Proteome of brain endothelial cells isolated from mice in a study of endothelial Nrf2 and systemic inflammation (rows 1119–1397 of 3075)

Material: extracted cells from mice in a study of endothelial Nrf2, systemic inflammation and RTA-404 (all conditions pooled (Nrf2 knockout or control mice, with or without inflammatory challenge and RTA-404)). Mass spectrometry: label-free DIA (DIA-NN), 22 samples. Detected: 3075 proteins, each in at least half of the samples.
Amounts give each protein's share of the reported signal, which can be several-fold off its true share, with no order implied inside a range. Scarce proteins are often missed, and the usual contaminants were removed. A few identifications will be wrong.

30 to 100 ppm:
Iron-sulfur clusters transporter ABCB7, mitochondrial (Abcb7); Active breakpoint cluster region-related protein (Abr); Acetyl-Coenzyme A acetyltransferase 3 (Acat3); Golgi resident protein GCP60 (Acbd3); ATP-citrate synthase (Acly); Cytoplasmic aconitate hydratase (Aco1); Proteasomal ubiquitin receptor ADRM1 (Adrm1); Adenylosuccinate synthetase isozyme 2 (Adss2); 1-acyl-sn-glycerol-3-phosphate acyltransferase gamma (Agpat3); Activator of 90 kDa heat shock protein ATPase homolog 1 (Ahsa1); Anoctamin-10 (Ano10); AP-1 complex subunit mu-1 (Ap1m1); AP-3 complex subunit beta-1 (Ap3b1); DNA repair nuclease/redox regulator APEX1 (Apex1); Apoptosis inhibitor 5 (Api5); DCC-interacting protein 13-alpha (Appl1).
ADP-ribosylation factor GTPase-activating protein 2 (Arfgap2); Rho GTPase-activating protein 17 (Arhgap17); Rho GDP-dissociation inhibitor 2 (Arhgdib); ADP-ribosylation factor-like protein 3 (Arl3); Actin-related protein 2/3 complex subunit 2 (Arpc2); Argininosuccinate synthase (Ass1); Outer mitochondrial transmembrane helix translocase (Atad1); Sodium/potassium-transporting ATPase subunit alpha-3 (Atp1a3); V-type proton ATPase 116 kDa subunit a 1 (Atp6v0a1); V-type proton ATPase subunit d 1 (Atp6v0d1); Methylglutaconyl-CoA hydratase, mitochondrial (Auh); BAG family molecular chaperone regulator 5 (Bag5); BAR/IMD domain-containing adapter protein 2 (Baiap2); Pre-mRNA-splicing factor SPF27 (Bcas2); Bcl-2-associated transcription factor 1 (Bclaf1); Bleomycin hydrolase (Blmh).
Bisphosphoglycerate mutase (Bpgm); Golgi-resident adenosine 3',5'-bisphosphate 3'-phosphatase (Bpnt2); Carbonic anhydrase 14 (Ca14); Calpain small subunit 1 (Capns1); Chromobox protein homolog 1 (Cbx1); Cell division cycle and apoptosis regulator protein 1 (Ccar1); Protein CDV3 (Cdv3); CUGBP Elav-like family member 1 (Celf1); MICOS complex subunit Mic25 (Chchd6); Chromodomain-helicase-DNA-binding protein 4 (Chd4); Clathrin interactor 1 (Clint1); UMP-CMP kinase (Cmpk1); 2',3'-cyclic-nucleotide 3'-phosphodiesterase (Cnp); Protein canopy homolog 2 (Cnpy2); Protein canopy homolog 3 (Cnpy3); Coatomer subunit beta (Copb1).
COP9 signalosome complex subunit 2 (Cops2); COP9 signalosome complex subunit 3 (Cops3); Coronin-7 (Coro7); Cytochrome c oxidase subunit 5A, mitochondrial (Cox5a); Cytochrome c oxidase subunit 6C (Cox6c); Carboxypeptidase E (Cpe); Complement component receptor 1-like protein (Cr1l); Quinone oxidoreductase (Cryz); Cold shock domain-containing protein E1 (Csde1); Casein kinase I isoform delta (Csnk1d); CTP synthase 1 (Ctps1); Cathepsin Z (Ctsz); Cytochrome b5 (Cyb5a); Cytochrome b-245 chaperone 1 (Cybc1); Cytochrome c, somatic (Cycs); Leydig cell tumor 10 kDa protein homolog (D8Ertd738e).
Dystroglycan 1 (Dag1); Aspartate--tRNA ligase, cytoplasmic (Dars1); Drebrin-like protein (Dbnl); Lipoamide acyltransferase component of branched-chain alpha-keto acid dehydrogenase complex, mitochondrial (Dbt); Protein DDI1 homolog 2 (Ddi2); DENN domain-containing protein 3 (Dennd3); 7-dehydrocholesterol reductase (Dhcr7); Dehydrogenase/reductase SDR family member 1 (Dhrs1); Dehydrogenase/reductase SDR family member 4 (Dhrs4); Dehydrogenase/reductase SDR family member 7 (Dhrs7); Protein diaphanous homolog 1 (Diaph1); DnaJ homolog subfamily B member 6 (Dnajb6); DnaJ homolog subfamily C member 10 (Dnajc10); Dipeptidyl peptidase 3 (Dpp3); Cytoplasmic dynein 1 light intermediate chain 1 (Dync1li1); 3-beta-hydroxysteroid-Delta(8),Delta(7)-isomerase (Ebp).
EH domain-containing protein 1 (Ehd1); Eukaryotic translation initiation factor 2 subunit 1 (Eif2s1); Eukaryotic translation initiation factor 2 subunit 3, X-linked (Eif2s3x); Eukaryotic translation initiation factor 3 subunit K (Eif3k); Eukaryotic translation initiation factor 4B (Eif4b); ER membrane protein complex subunit 10 (Emc10); Emerin (Emd); Glutamyl aminopeptidase (Enpep); Protein 4.2 (Epb42); Bifunctional glutamate/proline--tRNA ligase (Eprs1); Epidermal growth factor receptor substrate 15-like 1 (Eps15l1); Epidermal growth factor receptor kinase substrate 8-like protein 2 (Eps8l2); Erlin-1 (Erlin1); Erlin-2 (Erlin2); Endoplasmic reticulum resident protein 29 (Erp29); Exocyst complex component 2 (Exoc2).
Exocyst complex component 5 (Exoc5); Exocyst complex component 8 (Exoc8); FAS-associated factor 2 (Faf2); Constitutive coactivator of PPAR-gamma-like protein 1 (FAM120A); Protein FAM3C (Fam3c); Protein FAM98B (Fam98b); Ubiquitin-like FUBI-ribosomal protein eS30 fusion protein (Fau); IgG receptor FcRn large subunit p51 (Fcgrt); Mitochondrial fission 1 protein (Fis1); Peptidyl-prolyl cis-trans isomerase FKBP8 (Fkbp8); GTPase-activating protein and VPS9 domain-containing protein 1 (Gapvd1); Lysosomal acid glucosylceramidase (Gba1); Stalled ribosome sensor GCN1 (Gcn1); ADP-ribosylation factor-binding protein GGA1 (Gga1); GTPase IMAP family member 8 (Gimap8); Glycerol kinase (Gk).
Golgi apparatus protein 1 (Glg1); Glia maturation factor beta (Gmfb); GMP synthase [glutamine-hydrolyzing] (Gmps); Guanine nucleotide-binding protein G(i) subunit alpha-3 (Gnai3); Gelsolin (Gsn); Guanylate kinase (Guk1); Host cell factor 1 (Hcfc1); Hepatoma-derived growth factor-related protein 2 (Hdgfl2); Vigilin (Hdlbp); 3-hydroxyisobutyrate dehydrogenase, mitochondrial (Hibadh); Adenosine 5'-monophosphoramidase HINT1 (Hint1); Adenosine 5'-monophosphoramidase HINT2 (Hint2); Heterogeneous nuclear ribonucleoprotein H2 (Hnrnph2); Heterogeneous nuclear ribonucleoprotein U-like protein 1 (Hnrnpul1); Protein Hook homolog 3 (Hook3); Isocitrate dehydrogenase [NAD] subunit gamma 1, mitochondrial (Idh3g).
Interferon-activable protein 204 (Ifi204); Insulin-like growth factor 1 receptor (Igf1r); Inverted formin, FH2 and WH2 domain containing (Inf2); Phosphatidylinositol 3,4,5-trisphosphate 5-phosphatase 1 (Inpp5d); Importin-5 (Ipo5); Isovaleryl-CoA dehydrogenase, mitochondrial (Ivd); Kelch repeat and BTB domain-containing protein 11 (Kbtbd11); Far upstream element-binding protein 2 (Khsrp); Kinesin light chain (Klc1); Laminin, gamma 1 (Lamc1); L-lactate dehydrogenase B chain (Ldhb); Lipase maturation factor 2 (Lmf2); Lysophospholipid acyltransferase 5 (Lpcat3); Leucine-rich repeat-containing protein 57 (Lrrc57); Leucine-rich repeat-containing protein 59 (Lrrc59); Volume-regulated anion channel subunit LRRC8A (Lrrc8a).
U6 snRNA-associated Sm-like protein LSm8 (Lsm8); MAP7 domain-containing protein 1 (Map7d1); NADP-dependent malic enzyme, mitochondrial (Me3); MIA SH3 domain ER export factor 3 (Mia3); Malectin (Mlec); Megakaryoblastic leukemia 2 isoform 3 (Mrtfb); S-methyl-5'-thioadenosine phosphorylase (Mtap); Monofunctional C1-tetrahydrofolate synthase, mitochondrial (Mthfd1l); Myotrophin (Mtpn); Unconventional myosin-Ib (Myo1b); Unconventional myosin-VI (Myo6); Myoferlin (Myof); ATP-dependent (S)-NAD(P)H-hydrate dehydratase (Naxd); NADH dehydrogenase [ubiquinone] 1 alpha subcomplex subunit 10, mitochondrial (Ndufa10); NADH dehydrogenase [ubiquinone] 1 alpha subcomplex subunit 2 (Ndufa2); NADH dehydrogenase [ubiquinone] iron-sulfur protein 5 (Ndufs5).
Nuclear factor 1 A-type (Nfia); Nuclear migration protein nudC (Nudc); Nuclear pore membrane glycoprotein 210 (Nup210); Nuclear pore complex protein Nup98-Nup96 (Nup98); Oxysterol-binding protein-related protein 1 (Osbpl1a); Polyadenylate-binding protein 1 (Pabpc1); Serine/threonine-protein kinase PAK 2 (Pak2); Alpha-parvin (Parva); Protein-L-isoaspartate(D-aspartate) O-methyltransferase (Pcmt1); Platelet factor 4 (Pf4); Glycerol-3-phosphate phosphatase (Pgp); Pirin (Pir); 1-phosphatidylinositol 4,5-bisphosphate phosphodiesterase beta-1 (Plcb1); 1-phosphatidylinositol 4,5-bisphosphate phosphodiesterase beta-3 (Plcb3); Phospholipid transfer protein (Pltp); DNA-directed RNA polymerases I, II, and III subunit RPABC1 (Polr2e).
Peptidyl-prolyl cis-trans isomerase F, mitochondrial (Ppif); Protein phosphatase 1F (Ppm1f); Protein phosphatase inhibitor 2 (Ppp1r2); Protein phosphatase 1 regulatory subunit 21 (Ppp1r21); U4/U6 small nuclear ribonucleoprotein Prp3 (Prpf3); Pre-mRNA-processing factor 6 (Prpf6); Protein PRRC2C (Prrc2c); Proteasome subunit beta type-1 (Psmb1); 26S proteasome non-ATPase regulatory subunit 3 (Psmd3); Prostaglandin-H2 D-isomerase (Ptgds); Prostacyclin synthase (Ptgis); Serine/threonine-protein phosphatase 2A activator (Ptpa); Tyrosine-protein phosphatase non-receptor type 11 (Ptpn11); Tyrosine-protein phosphatase non-receptor type 12 (Ptpn12); Receptor-type tyrosine-protein phosphatase beta (Ptprb); Ras-related protein Rab-21 (Rab21).
UV excision repair protein RAD23 homolog A (Rad23a); E3 SUMO-protein ligase RanBP2 (Ranbp2); Ras-related protein Rap-2a (Rap2a); Rap guanine nucleotide exchange factor 3 (Rapgef3); Ribonucleoprotein PTB-binding 1 (Raver1); RNA-binding protein 14 (Rbm14); Rho-related GTP-binding protein RhoG (Rhog); Antiviral innate immune response receptor RIG-I (Rigi); Rho family-interacting cell polarization regulator 1 (Ripor1); E3 ubiquitin-protein ligase RNF213 (Rnf213); Ribonuclease inhibitor (Rnh1); Large ribosomal subunit protein uL13 (Rpl13a); Large ribosomal subunit protein eL22 (Rpl22); Large ribosomal subunit protein eL37 (Rpl37); Ribosomal protein S6 kinase alpha-1 (Rps6ka1); Reticulon-1 (Rtn1).
RuvB-like 2 (Ruvbl2); Protein S100-A11 (S100a11); Secretory carrier-associated membrane protein 3 (Scamp3); Stromal cell-derived factor 2-like protein 1 (Sdf2l1); Protein transport protein Sec23B (Sec23b); Septin-8 (Septin8); Alpha-1-antitrypsin 1-5 (Serpina1e); Protein SET (Set); Splicing factor 3B subunit 6 (Sf3b6); Adapter Sh3bgrl (Sh3bgrl); NAD-dependent protein deacetylase sirtuin-2 (Sirt2); Solute carrier organic anion transporter family member 2B1 (Slco2b1); SWI/SNF-related matrix-associated actin-dependent regulator of chromatin subfamily A member 4 (Smarca4); SWI/SNF complex subunit SMARCC2 (Smarcc2); Synaptosomal-associated protein 23 (Snap23); U2 small nuclear ribonucleoprotein A' (Snrpa1).
Beta-2-syntrophin (Sntb2); Sorting nexin-27 (Snx27); C-Jun-amino-terminal kinase-interacting protein 4 (Spag9); Serine palmitoyltransferase 1 (Sptlc1); SLIT-ROBO Rho GTPase-activating protein 2 (Srgap2); Signal recognition particle receptor subunit beta (Srprb); Cohesin subunit SA-1 (Stag1); Syntaxin-3 (Stx3); Succinate--CoA ligase [GDP-forming] subunit beta, mitochondrial (Suclg2); Protein SGT1 homolog (Sugt1); SUN domain-containing protein 1 (Sun1); FACT complex subunit (Supt16); Supervillin (Svil); Tapasin (Tapbp); Angiopoietin-1 receptor (Tek); Testin (Tes).
T-cell-specific guanine nucleotide triphosphate-binding protein 2 (Tgtp2/Tgtp1); Mitochondrial import inner membrane translocase subunit TIM44 (Timm44); Transmembrane 9 superfamily member 3 (Tm9sf3); Transmembrane emp24 domain-containing protein 4 (Tmed4); Transmembrane emp24 domain-containing protein 5 (Tmed5); Thioredoxin-related transmembrane protein 2 (Tmx2); Tensin-2 (Tns2); Mitochondrial import receptor subunit TOM70 (Tomm70); Translationally-controlled tumor protein (Tpt1); Trafficking protein particle complex subunit 2-like protein (Trappc2l); Trafficking protein particle complex subunit 5 (Trappc5); E3 ubiquitin/ISG15 ligase TRIM25 (Trim25); E3 ubiquitin-protein ligase TRIM47 (Trim47); Cdc42-interacting protein 4 (Trip10); CCA tRNA nucleotidyltransferase 1, mitochondrial (Trnt1); Thiosulfate sulfurtransferase (Tst).
Tetratricopeptide repeat protein 7B (Ttc7b); Transthyretin (Ttr); Uveal autoantigen with coiled-coil domains and ankyrin repeats (Uaca); Ubiquitin-conjugating enzyme E2 variant 1 (Ube2v1); UTP--glucose-1-phosphate uridylyltransferase (Ugp2); Cytochrome b-c1 complex subunit 7 (Uqcrb); Vesicle-associated membrane protein 8 (Vamp8); Valine--tRNA ligase (Vars1); Vacuolar protein-sorting-associated protein 25 (Vps25); Vacuolar protein sorting-associated protein 26B (Vps26b); von Willebrand factor A domain-containing protein 1 (Vwa1); WD repeat domain 26 (Wdr26); WD repeat-containing protein 82 (Wdr82); Exportin-1 (Xpo1); Transcriptional coactivator YAP1 (Yap1); Y-box-binding protein 1 (Ybx1).
Y-box-binding protein 3 (Ybx3); Tyrosine-protein kinase Yes (Yes1); YTH domain-containing family protein 1 (Ythdf1); Transcriptional repressor protein YY1 (Yy1); Zinc finger CCCH type, antiviral 1 (Zc3hav1); Zinc finger protein 148 (Znf148); Zinc finger protein 512 (Znf512).